## 5573132 Uncharacterized protein in Aedes aegypti [A0A1S4F0F9]

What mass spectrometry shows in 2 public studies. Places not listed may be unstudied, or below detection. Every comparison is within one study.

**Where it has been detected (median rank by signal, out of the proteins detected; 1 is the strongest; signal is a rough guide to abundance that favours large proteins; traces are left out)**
* embryo (Aedes aegypti with Wolbachia pipientis); no. 110 of 1000 (1 study)
* adult female; no. 150 of 450 (1 study)
* testis (Aedes aegypti with Wolbachia pipientis); no. 1400 of 2400 (1 study)

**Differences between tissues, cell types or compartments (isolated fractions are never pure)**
* Aedes aegypti | early embryo vs testis | 8.2× higher (n=3)